**XPO7 (Exportin 7), Sus scrofa**

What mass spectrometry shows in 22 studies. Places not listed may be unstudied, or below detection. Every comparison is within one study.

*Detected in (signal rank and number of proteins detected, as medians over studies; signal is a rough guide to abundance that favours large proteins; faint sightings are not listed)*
- artery  #610 of 2100 (1 study)
- ileum  #980 of 3300 (1 study)
- caudate nucleus  #1200 of 5100 (1 study)
- IPEC-J2 cells  #920 of 2000 (1 study)
- stomach fundus  #1000 of 2400 (1 study)
- kidney  #1200 of 3300 (1 study)
- liver  #1600 of 5600 (1 study)
- skeletal muscle  #1200 of 3000 (1 study)
- pancreas  #1900 of 6500 (2 studies, 1900 to 2000)
- pancreatic ductal organoids  #2200 of 8300 (1 study)
- sperm  #1000 of 1700 (1 study)
- longissimus dorsi muscle  #1800 of 5100 (1 study)
- cerebral cortex  #1800 of 4600 (1 study)
- peripheral blood mononuclear cells  #1400 of 2800 (1 study)
- cecum  #1600 of 3500 (1 study)
- lung lower lobe  #1500 of 3200 (1 study)
- granulosa cells  #1600 of 3700 (2 studies, 1300 to 1900)
- sperm  #1200 of 1800 (1 study)
- lung  #2200 of 6100 (1 study)
- anterior pituitary cells  #2400 of 6400 (1 study)
- lung  #2000 of 4600 (1 study)
- lung upper lobe  #1600 of 2900 (1 study)
- proximal colon  #1800 of 3500 (1 study)
- endometrium  #2200 of 5100 (1 study)
- jejunum  #1900 of 3500 (1 study)
- duodenum  #2000 of 3500 (1 study)
- distal colon  #2000 of 3200 (1 study)
- right atrium  #2800 of 5200 (1 study)
- left atrium  #3200 of 5200 (1 study)
- right ventricle  #3200 of 5000 (1 study)
- left ventricle  #3500 of 5000 (1 study)

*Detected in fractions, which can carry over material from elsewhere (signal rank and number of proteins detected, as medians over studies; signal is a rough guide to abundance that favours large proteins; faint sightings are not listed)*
- artery, decellularized extracellular matrix  #490 of 2400 (1 study)